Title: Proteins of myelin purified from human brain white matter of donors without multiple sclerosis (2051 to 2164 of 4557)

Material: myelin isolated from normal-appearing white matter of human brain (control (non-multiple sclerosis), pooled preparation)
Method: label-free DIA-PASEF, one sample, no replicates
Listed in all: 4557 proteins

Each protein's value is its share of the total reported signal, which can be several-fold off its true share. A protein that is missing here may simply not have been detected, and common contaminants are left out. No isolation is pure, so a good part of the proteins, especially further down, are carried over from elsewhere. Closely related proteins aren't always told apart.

{"Rank": 2051, "Gene": "WIPI2", "Protein id": "Q9Y4P8", "Description": "WD repeat domain phosphoinositide-interacting protein 2", "Abundance (ppm)": 72, "Annotated in": "preautophagosomal structure membrane"}
{"Rank": 2052, "Gene": "BAIAP2", "Protein id": "Q9UQB8", "Description": "BAR/IMD domain-containing adapter protein 2", "Abundance (ppm)": 72, "Annotated in": "cytoplasm and membrane"}
{"Rank": 2053, "Gene": "SPATA20", "Protein id": "Q8TB22", "Description": "Spermatogenesis-associated protein 20", "Abundance (ppm)": 72, "Annotated in": "secreted"}
{"Rank": 2054, "Gene": "SIAE", "Protein id": "Q9HAT2", "Description": "Sialate O-acetylesterase", "Abundance (ppm)": 72, "Annotated in": "lysosome and cytoplasm"}
{"Rank": 2055, "Gene": "B2M", "Protein id": "P61769", "Description": "Beta-2-microglobulin", "Abundance (ppm)": 72, "Annotated in": "secreted and cell surface"}
{"Rank": 2056, "Gene": "KPNA6", "Protein id": "O60684", "Description": "Importin subunit alpha-7", "Abundance (ppm)": 72, "Annotated in": ""}
{"Rank": 2057, "Gene": "PAK2", "Protein id": "Q13177", "Description": "Serine/threonine-protein kinase PAK 2", "Abundance (ppm)": 72, "Annotated in": "cytoplasm and nucleus"}
{"Rank": 2058, "Gene": "RPL28", "Protein id": "P46779", "Description": "Large ribosomal subunit protein eL28", "Abundance (ppm)": 72, "Annotated in": "cytoplasm"}
{"Rank": 2059, "Gene": "FBXL15", "Protein id": "Q9H469", "Description": "F-box/LRR-repeat protein 15", "Abundance (ppm)": 72, "Annotated in": "cytoplasm"}
{"Rank": 2060, "Gene": "TMX1", "Protein id": "Q9H3N1", "Description": "Thioredoxin-related transmembrane protein 1", "Abundance (ppm)": 72, "Annotated in": "endoplasmic reticulum and mitochondrion"}
{"Rank": 2061, "Gene": "PTEN", "Protein id": "P60484", "Description": "Phosphatidylinositol 3,4,5-trisphosphate 3-phosphatase and dual-specificity protein phosphatase PTEN", "Abundance (ppm)": 72, "Annotated in": "cytoplasm and nucleus"}
{"Rank": 2062, "Gene": "CAPN5", "Protein id": "O15484", "Description": "Calpain-5", "Abundance (ppm)": 72, "Annotated in": ""}
{"Rank": 2063, "Gene": "TIMM23", "Protein id": "O14925", "Description": "Mitochondrial import inner membrane translocase subunit Tim23", "Abundance (ppm)": 72, "Annotated in": "mitochondrion"}
{"Rank": 2064, "Gene": "SLC27A4", "Protein id": "Q6P1M0", "Description": "Long-chain fatty acid transport protein 4", "Abundance (ppm)": 72, "Annotated in": "endoplasmic reticulum"}
{"Rank": 2065, "Gene": "CUL3", "Protein id": "Q13618", "Description": "Cullin-3", "Abundance (ppm)": 72, "Annotated in": "nucleus and Golgi"}
{"Rank": 2066, "Gene": "RPS3A", "Protein id": "P61247", "Description": "Small ribosomal subunit protein eS1", "Abundance (ppm)": 72, "Annotated in": "cytoplasm and nucleus"}
{"Rank": 2067, "Gene": "LRRC8D", "Protein id": "Q7L1W4", "Description": "Volume-regulated anion channel subunit LRRC8D", "Abundance (ppm)": 72, "Annotated in": "cell membrane and endoplasmic reticulum"}
{"Rank": 2068, "Gene": "GTPBP1", "Protein id": "O00178", "Description": "GTP-binding protein 1", "Abundance (ppm)": 72, "Annotated in": "cytoplasm"}
{"Rank": 2069, "Gene": "SFPQ", "Protein id": "P23246", "Description": "Splicing factor, proline- and glutamine-rich", "Abundance (ppm)": 71, "Annotated in": "nucleus and cytoplasm"}
{"Rank": 2070, "Gene": "SMS", "Protein id": "P52788", "Description": "Spermine synthase", "Abundance (ppm)": 71, "Annotated in": ""}
{"Rank": 2071, "Gene": "KCNA6", "Protein id": "P17658", "Description": "Potassium voltage-gated channel subfamily A member 6", "Abundance (ppm)": 71, "Annotated in": "cell membrane"}
{"Rank": 2072, "Gene": "CALB1", "Protein id": "P05937", "Description": "Calbindin", "Abundance (ppm)": 71, "Annotated in": ""}
{"Rank": 2073, "Gene": "ABCB6", "Protein id": "Q9NP58", "Description": "ATP-binding cassette sub-family B member 6", "Abundance (ppm)": 71, "Annotated in": "cell membrane and mitochondrion"}
{"Rank": 2074, "Gene": "IDH1", "Protein id": "O75874", "Description": "Isocitrate dehydrogenase [NADP] cytoplasmic", "Abundance (ppm)": 71, "Annotated in": "cytoplasm and cytosol"}
{"Rank": 2075, "Gene": "MMUT", "Protein id": "P22033", "Description": "Methylmalonyl-CoA mutase, mitochondrial", "Abundance (ppm)": 71, "Annotated in": "mitochondrion and cytoplasm"}
{"Rank": 2076, "Gene": "NUDT5", "Protein id": "Q9UKK9", "Description": "ADP-sugar pyrophosphatase", "Abundance (ppm)": 71, "Annotated in": "nucleus"}
{"Rank": 2077, "Gene": "TMEM120A", "Protein id": "Q9BXJ8", "Description": "Transmembrane protein 120A", "Abundance (ppm)": 71, "Annotated in": "cell membrane and nucleus"}
{"Rank": 2078, "Gene": "MON2", "Protein id": "Q7Z3U7", "Description": "Protein MON2 homolog", "Abundance (ppm)": 71, "Annotated in": "early endosome membrane"}
{"Rank": 2079, "Gene": "MTFP1", "Protein id": "Q9UDX5", "Description": "Mitochondrial fission process protein 1", "Abundance (ppm)": 71, "Annotated in": "mitochondrion"}
{"Rank": 2080, "Gene": "MARCHF5", "Protein id": "Q9NX47", "Description": "E3 ubiquitin-protein ligase MARCHF5", "Abundance (ppm)": 71, "Annotated in": "mitochondrion and endoplasmic reticulum"}
{"Rank": 2081, "Gene": "SRP9", "Protein id": "P49458", "Description": "Signal recognition particle 9 kDa protein", "Abundance (ppm)": 71, "Annotated in": "cytoplasm"}
{"Rank": 2082, "Gene": "SPATA13", "Protein id": "Q96N96", "Description": "Spermatogenesis-associated protein 13", "Abundance (ppm)": 71, "Annotated in": "cytoplasm and cell projection"}
{"Rank": 2083, "Gene": "NT5E", "Protein id": "P21589", "Description": "5'-nucleotidase", "Abundance (ppm)": 71, "Annotated in": "cell membrane"}
{"Rank": 2084, "Gene": "HYCC2", "Protein id": "Q8IXS8", "Description": "Hyccin 2", "Abundance (ppm)": 71, "Annotated in": "cytoplasm and cytosol"}
{"Rank": 2085, "Gene": "DNAJC11", "Protein id": "Q9NVH1", "Description": "DnaJ homolog subfamily C member 11", "Abundance (ppm)": 71, "Annotated in": "mitochondrion"}
{"Rank": 2086, "Gene": "SMG5", "Protein id": "Q9UPR3", "Description": "Nonsense-mediated mRNA decay factor SMG5", "Abundance (ppm)": 71, "Annotated in": "cytoplasm and nucleus"}
{"Rank": 2087, "Gene": "C1orf198", "Protein id": "Q9H425", "Description": "Uncharacterized protein C1orf198", "Abundance (ppm)": 71, "Annotated in": "cytoplasm"}
{"Rank": 2088, "Gene": "UBE2I", "Protein id": "P63279", "Description": "SUMO-conjugating enzyme UBC9", "Abundance (ppm)": 71, "Annotated in": "nucleus and cytoplasm"}
{"Rank": 2089, "Gene": "ARL15", "Protein id": "Q9NXU5", "Description": "ADP-ribosylation factor-like protein 15", "Abundance (ppm)": 71, "Annotated in": ""}
{"Rank": 2090, "Gene": "RARS1", "Protein id": "P54136", "Description": "Arginine--tRNA ligase, cytoplasmic", "Abundance (ppm)": 71, "Annotated in": "cytoplasm and cytosol"}
{"Rank": 2091, "Gene": "GPRC5B", "Protein id": "Q9NZH0", "Description": "G-protein coupled receptor family C group 5 member B", "Abundance (ppm)": 70, "Annotated in": "cell membrane and cytoplasmic vesicle membrane"}
{"Rank": 2092, "Gene": "FKBP15", "Protein id": "Q5T1M5", "Description": "FK506-binding protein 15", "Abundance (ppm)": 70, "Annotated in": "cytoplasm and cell projection"}
{"Rank": 2093, "Gene": "YBX1", "Protein id": "P67809", "Description": "Y-box-binding protein 1", "Abundance (ppm)": 70, "Annotated in": "cytoplasm and nucleus"}
{"Rank": 2094, "Gene": "MTSS1", "Protein id": "O43312", "Description": "Protein MTSS 1", "Abundance (ppm)": 70, "Annotated in": "cytoplasm and cytoskeleton"}
{"Rank": 2095, "Gene": "AP3S1", "Protein id": "Q92572", "Description": "AP-3 complex subunit sigma-1", "Abundance (ppm)": 70, "Annotated in": "Golgi and cytoplasmic vesicle membrane"}
{"Rank": 2096, "Gene": "EIF3A", "Protein id": "Q14152", "Description": "Eukaryotic translation initiation factor 3 subunit A", "Abundance (ppm)": 70, "Annotated in": "cytoplasm"}
{"Rank": 2097, "Gene": "VPS11", "Protein id": "Q9H270", "Description": "Vacuolar protein sorting-associated protein 11 homolog", "Abundance (ppm)": 70, "Annotated in": "endosome and late endosome membrane"}
{"Rank": 2098, "Gene": "PFKFB2", "Protein id": "O60825", "Description": "6-phosphofructo-2-kinase/fructose-2,6-bisphosphatase 2", "Abundance (ppm)": 70, "Annotated in": ""}
{"Rank": 2099, "Gene": "HADH", "Protein id": "Q16836", "Description": "Hydroxyacyl-coenzyme A dehydrogenase, mitochondrial", "Abundance (ppm)": 70, "Annotated in": "mitochondrion"}
{"Rank": 2100, "Gene": "CNOT1", "Protein id": "A5YKK6", "Description": "CCR4-NOT transcription complex subunit 1", "Abundance (ppm)": 70, "Annotated in": "cytoplasm and p-body"}
{"Rank": 2101, "Gene": "MRPS22", "Protein id": "P82650", "Description": "Small ribosomal subunit protein mS22", "Abundance (ppm)": 70, "Annotated in": "mitochondrion"}
{"Rank": 2102, "Gene": "DSP", "Protein id": "P15924", "Description": "Desmoplakin", "Abundance (ppm)": 70, "Annotated in": "cell junction and desmosome"}
{"Rank": 2103, "Gene": "PSMB5", "Protein id": "P28074", "Description": "Proteasome subunit beta type-5", "Abundance (ppm)": 70, "Annotated in": "cytoplasm and nucleus"}
{"Rank": 2104, "Gene": "LGALS3", "Protein id": "P17931", "Description": "Galectin-3", "Abundance (ppm)": 70, "Annotated in": "cytoplasm and nucleus"}
{"Rank": 2105, "Gene": "CHCHD6", "Protein id": "Q9BRQ6", "Description": "MICOS complex subunit MIC25", "Abundance (ppm)": 70, "Annotated in": "mitochondrion"}
{"Rank": 2106, "Gene": "JOSD2", "Protein id": "Q8TAC2", "Description": "Josephin-2", "Abundance (ppm)": 70, "Annotated in": "cytoplasm and cytosol"}
{"Rank": 2107, "Gene": "SYT7", "Protein id": "O43581", "Description": "Synaptotagmin-7", "Abundance (ppm)": 70, "Annotated in": "cell membrane and presynaptic cell membrane"}
{"Rank": 2108, "Gene": "CRBN", "Protein id": "Q96SW2", "Description": "Protein cereblon", "Abundance (ppm)": 70, "Annotated in": "cytoplasm and nucleus"}
{"Rank": 2109, "Gene": "RPL32", "Protein id": "P62910", "Description": "Large ribosomal subunit protein eL32", "Abundance (ppm)": 70, "Annotated in": "cytoplasm"}
{"Rank": 2110, "Gene": "AP1B1", "Protein id": "Q10567", "Description": "AP-1 complex subunit beta-1", "Abundance (ppm)": 70, "Annotated in": "Golgi and cytoplasmic vesicle"}
{"Rank": 2111, "Gene": "ARHGEF6", "Protein id": "Q15052", "Description": "Rho guanine nucleotide exchange factor 6", "Abundance (ppm)": 70, "Annotated in": "cell projection and lamellipodium"}
{"Rank": 2112, "Gene": "ACYP1", "Protein id": "P07311", "Description": "Acylphosphatase-1", "Abundance (ppm)": 70, "Annotated in": ""}
{"Rank": 2113, "Gene": "MGLL", "Protein id": "Q99685", "Description": "Monoglyceride lipase", "Abundance (ppm)": 70, "Annotated in": "cytoplasm and cytosol"}
{"Rank": 2114, "Gene": "PBXIP1", "Protein id": "Q96AQ6", "Description": "Pre-B-cell leukemia transcription factor-interacting protein 1", "Abundance (ppm)": 70, "Annotated in": "cytoplasm and cytoskeleton"}
{"Rank": 2115, "Gene": "PREB", "Protein id": "Q9HCU5", "Description": "Guanine nucleotide-exchange factor SEC12", "Abundance (ppm)": 70, "Annotated in": "endoplasmic reticulum and nucleus"}
{"Rank": 2116, "Gene": "PELO", "Protein id": "Q9BRX2", "Description": "Protein pelota homolog", "Abundance (ppm)": 70, "Annotated in": "cytoplasm"}
{"Rank": 2117, "Gene": "RANGAP1", "Protein id": "P46060", "Description": "Ran GTPase-activating protein 1", "Abundance (ppm)": 70, "Annotated in": "cytoplasm and nucleus"}
{"Rank": 2118, "Gene": "RETSAT", "Protein id": "Q6NUM9", "Description": "All-trans-retinol 13,14-reductase", "Abundance (ppm)": 70, "Annotated in": "endoplasmic reticulum"}
{"Rank": 2119, "Gene": "TRPV2", "Protein id": "Q9Y5S1", "Description": "Transient receptor potential cation channel subfamily V member 2", "Abundance (ppm)": 70, "Annotated in": "cell membrane and cytoplasm"}
{"Rank": 2120, "Gene": "MRPL39", "Protein id": "Q9NYK5", "Description": "Large ribosomal subunit protein mL39", "Abundance (ppm)": 70, "Annotated in": "mitochondrion"}
{"Rank": 2121, "Gene": "IGHA1", "Protein id": "P01876", "Description": "Immunoglobulin heavy constant alpha 1", "Abundance (ppm)": 69, "Annotated in": "secreted and cell membrane"}
{"Rank": 2122, "Gene": "PIK3R4", "Protein id": "Q99570", "Description": "Phosphoinositide 3-kinase regulatory subunit 4", "Abundance (ppm)": 69, "Annotated in": "late endosome and cytoplasmic vesicle"}
{"Rank": 2123, "Gene": "NRN1", "Protein id": "Q9NPD7", "Description": "Neuritin", "Abundance (ppm)": 69, "Annotated in": "cell membrane and synapse"}
{"Rank": 2124, "Gene": "RPTOR", "Protein id": "Q8N122", "Description": "Regulatory-associated protein of mTOR", "Abundance (ppm)": 69, "Annotated in": "lysosome and cytoplasm"}
{"Rank": 2125, "Gene": "EARS2", "Protein id": "Q5JPH6", "Description": "Nondiscriminating glutamyl-tRNA synthetase EARS2, mitochondrial", "Abundance (ppm)": 69, "Annotated in": "mitochondrion"}
{"Rank": 2126, "Gene": "TOM1L2", "Protein id": "Q6ZVM7", "Description": "TOM1-like protein 2", "Abundance (ppm)": 69, "Annotated in": ""}
{"Rank": 2127, "Gene": "TRAF2", "Protein id": "Q12933", "Description": "TNF receptor-associated factor 2", "Abundance (ppm)": 69, "Annotated in": "cytoplasm"}
{"Rank": 2128, "Gene": "SLC27A6", "Protein id": "Q9Y2P4", "Description": "Long-chain fatty acid transport protein 6", "Abundance (ppm)": 69, "Annotated in": "cell membrane and sarcolemma"}
{"Rank": 2129, "Gene": "PRMT5", "Protein id": "O14744", "Description": "Protein arginine N-methyltransferase 5", "Abundance (ppm)": 69, "Annotated in": "cytoplasm and nucleus"}
{"Rank": 2130, "Gene": "DDB1", "Protein id": "Q16531", "Description": "DNA damage-binding protein 1", "Abundance (ppm)": 69, "Annotated in": "cytoplasm and nucleus"}
{"Rank": 2131, "Gene": "PNPLA6", "Protein id": "Q8IY17", "Description": "Patatin-like phospholipase domain-containing protein 6", "Abundance (ppm)": 69, "Annotated in": "endoplasmic reticulum"}
{"Rank": 2132, "Gene": "PRUNE1", "Protein id": "Q86TP1", "Description": "Exopolyphosphatase PRUNE1", "Abundance (ppm)": 69, "Annotated in": "cytoplasm and nucleus"}
{"Rank": 2133, "Gene": "MAPK11", "Protein id": "Q15759", "Description": "Mitogen-activated protein kinase 11", "Abundance (ppm)": 69, "Annotated in": "cytoplasm and nucleus"}
{"Rank": 2134, "Gene": "ACO1", "Protein id": "P21399", "Description": "Cytoplasmic aconitate hydratase", "Abundance (ppm)": 69, "Annotated in": "cytoplasm and cytosol"}
{"Rank": 2135, "Gene": "RPL15", "Protein id": "P61313", "Description": "Large ribosomal subunit protein eL15", "Abundance (ppm)": 69, "Annotated in": "cytoplasm"}
{"Rank": 2136, "Gene": "FIBP", "Protein id": "O43427", "Description": "Acidic fibroblast growth factor intracellular-binding protein", "Abundance (ppm)": 69, "Annotated in": "nucleus and endomembrane system"}
{"Rank": 2137, "Gene": "SLC12A9", "Protein id": "Q9BXP2", "Description": "Solute carrier family 12 member 9", "Abundance (ppm)": 69, "Annotated in": "cell membrane and lysosome"}
{"Rank": 2138, "Gene": "CRKL", "Protein id": "P46109", "Description": "Crk-like protein", "Abundance (ppm)": 69, "Annotated in": ""}
{"Rank": 2139, "Gene": "TNC", "Protein id": "P24821", "Description": "Tenascin", "Abundance (ppm)": 69, "Annotated in": "secreted and extracellular space"}
{"Rank": 2140, "Gene": "UBE3A", "Protein id": "Q05086", "Description": "Ubiquitin-protein ligase E3A", "Abundance (ppm)": 69, "Annotated in": "cytoplasm and nucleus"}
{"Rank": 2141, "Gene": "TOP1", "Protein id": "P11387", "Description": "DNA topoisomerase 1", "Abundance (ppm)": 69, "Annotated in": "nucleus and nucleolus"}
{"Rank": 2142, "Gene": "SLC25A25", "Protein id": "Q6KCM7", "Description": "Mitochondrial adenyl nucleotide antiporter SLC25A25", "Abundance (ppm)": 69, "Annotated in": "mitochondrion"}
{"Rank": 2143, "Gene": "BLOC1S1", "Protein id": "P78537", "Description": "Biogenesis of lysosome-related organelles complex 1 subunit 1", "Abundance (ppm)": 69, "Annotated in": "mitochondrion and cytoplasm"}
{"Rank": 2144, "Gene": "NT5DC1", "Protein id": "Q5TFE4", "Description": "5'-nucleotidase domain-containing protein 1", "Abundance (ppm)": 69, "Annotated in": ""}
{"Rank": 2145, "Gene": "RAB40B", "Protein id": "Q12829", "Description": "Ras-related protein Rab-40B", "Abundance (ppm)": 68, "Annotated in": "cell membrane and cytoplasm"}
{"Rank": 2146, "Gene": "UFSP2", "Protein id": "Q9NUQ7", "Description": "Ufm1-specific protease 2", "Abundance (ppm)": 68, "Annotated in": "endoplasmic reticulum and cytoplasm"}
{"Rank": 2147, "Gene": "GDE1", "Protein id": "Q9NZC3", "Description": "Glycerophosphodiester phosphodiesterase 1", "Abundance (ppm)": 68, "Annotated in": "cell membrane and cytoplasmic vesicle membrane"}
{"Rank": 2148, "Gene": "PCSK6", "Protein id": "P29122", "Description": "Proprotein convertase subtilisin/kexin type 6", "Abundance (ppm)": 68, "Annotated in": "secreted and endoplasmic reticulum"}
{"Rank": 2149, "Gene": "C11orf54", "Protein id": "Q9H0W9", "Description": "Ester hydrolase C11orf54", "Abundance (ppm)": 68, "Annotated in": "nucleus and cytoplasm"}
{"Rank": 2150, "Gene": "NUBP1", "Protein id": "P53384", "Description": "Cytosolic Fe-S cluster assembly factor NUBP1", "Abundance (ppm)": 68, "Annotated in": "cytoplasm and nucleus"}
{"Rank": 2151, "Gene": "FRYL", "Protein id": "O94915", "Description": "Protein furry homolog-like", "Abundance (ppm)": 68, "Annotated in": ""}
{"Rank": 2152, "Gene": "EIF4G1", "Protein id": "Q04637", "Description": "Eukaryotic translation initiation factor 4 gamma 1", "Abundance (ppm)": 68, "Annotated in": "cytoplasm and nucleus"}
{"Rank": 2153, "Gene": "STRIP1", "Protein id": "Q5VSL9", "Description": "Striatin-interacting protein 1", "Abundance (ppm)": 68, "Annotated in": "cytoplasm"}
{"Rank": 2154, "Gene": "PPM1A", "Protein id": "P35813", "Description": "Protein phosphatase 1A", "Abundance (ppm)": 68, "Annotated in": "nucleus and cytoplasm"}
{"Rank": 2155, "Gene": "RPL10", "Protein id": "P27635", "Description": "Large ribosomal subunit protein uL16", "Abundance (ppm)": 68, "Annotated in": "cytoplasm"}
{"Rank": 2156, "Gene": "STK32C", "Protein id": "Q86UX6", "Description": "Serine/threonine-protein kinase 32C", "Abundance (ppm)": 68, "Annotated in": ""}
{"Rank": 2157, "Gene": "RPL9", "Protein id": "P32969", "Description": "Large ribosomal subunit protein uL6", "Abundance (ppm)": 68, "Annotated in": "cytoplasm"}
{"Rank": 2158, "Gene": "MAN2C1", "Protein id": "Q9NTJ4", "Description": "Alpha-mannosidase 2C1", "Abundance (ppm)": 68, "Annotated in": "cytoplasm"}
{"Rank": 2159, "Gene": "ATP6AP2", "Protein id": "O75787", "Description": "Renin receptor", "Abundance (ppm)": 68, "Annotated in": "endoplasmic reticulum and lysosome"}
{"Rank": 2160, "Gene": "PPP1R9B", "Protein id": "Q96SB3", "Description": "Neurabin-2", "Abundance (ppm)": 68, "Annotated in": "cytoplasm and cytoskeleton"}
{"Rank": 2161, "Gene": "PURA", "Protein id": "Q00577", "Description": "Transcriptional activator protein Pur-alpha", "Abundance (ppm)": 68, "Annotated in": "nucleus"}
{"Rank": 2162, "Gene": "COL1A1", "Protein id": "P02452", "Description": "Collagen alpha-1(I) chain", "Abundance (ppm)": 68, "Annotated in": "secreted and extracellular space"}
{"Rank": 2163, "Gene": "MPST", "Protein id": "P25325", "Description": "3-mercaptopyruvate sulfurtransferase", "Abundance (ppm)": 68, "Annotated in": "cytoplasm and mitochondrion"}
{"Rank": 2164, "Gene": "MAP3K11", "Protein id": "Q16584", "Description": "Mitogen-activated protein kinase kinase kinase 11", "Abundance (ppm)": 68, "Annotated in": "cytoplasm and cytoskeleton"}